**Bos taurus Phospholipid-transporting ATPase (ATP11A)**

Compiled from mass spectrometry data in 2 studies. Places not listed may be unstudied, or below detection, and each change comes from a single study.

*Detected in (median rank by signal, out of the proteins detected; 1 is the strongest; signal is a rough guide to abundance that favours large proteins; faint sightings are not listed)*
- kidney: rank 2100 of 5200 (1 study)
- MDBK cells: rank 1900 of 3100 (1 study)
- MDBK cells (Bos taurus with Caprine alphaherpesvirus 1): rank 1900 of 3100 (1 study)